# Xenopus tropicalis letm1 Mitochondrial proton/calcium exchanger protein

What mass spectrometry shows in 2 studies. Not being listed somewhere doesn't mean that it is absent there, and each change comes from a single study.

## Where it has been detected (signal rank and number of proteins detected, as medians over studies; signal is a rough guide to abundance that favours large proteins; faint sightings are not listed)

* toe tip with claw	#670 of 2100 (1 study)
* toe tip	#900 of 2300 (1 study)
* back skin	#1300 of 2100 (1 study)
* embryo	#1300 of 1900 (1 study)

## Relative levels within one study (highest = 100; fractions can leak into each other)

* toe tip with claw 100, toe tip 40, back skin 22

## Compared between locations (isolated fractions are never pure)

* clawed inner toe tips vs back skin, in Xenopus tropicalis: 4.7x higher (n=3)